**NCU06361 Reticulon-like protein in Neurospora crassa**

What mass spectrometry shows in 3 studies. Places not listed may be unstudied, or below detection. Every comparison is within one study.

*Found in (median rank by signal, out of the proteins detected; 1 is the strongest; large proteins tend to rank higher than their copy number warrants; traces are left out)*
* cultured cells; #730 of 3200 (2 studies, 680 to 790)
* mycelium; #1000 of 3600 (1 study)
* conidia; #1000 of 3600 (1 study)